Acyltransferase PGAP2 (Pgap2), Mus musculus

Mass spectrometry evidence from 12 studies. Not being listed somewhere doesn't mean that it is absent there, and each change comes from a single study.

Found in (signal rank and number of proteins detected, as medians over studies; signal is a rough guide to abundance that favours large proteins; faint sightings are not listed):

• prostate [no. 860 of 3100 (2 studies, 700 to 1000)]
• sperm [no. 1700 of 3400 (2 studies, 840 to 2600)]
• cultured microglia [no. 2800 of 7000 (1 study)]
• BV-2 cells [no. 4300 of 8100 (1 study)]
• intestinal epithelial cells [no. 4600 of 7300 (1 study)]
• testis [no. 5500 of 9500 (2 studies, 4700 to 6200)]
• embryonic fibroblasts [no. 5700 of 8800 (1 study)]
• IMG microglial cells [no. 5600 of 8100 (1 study)]
• lung [no. 6300 of 9700 (1 study)]

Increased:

• hepatocyte Atg7 knockout with p62 S351A vs control — cytoplasmic fraction of livers from 3-month-old C57BL/6 mice — 24×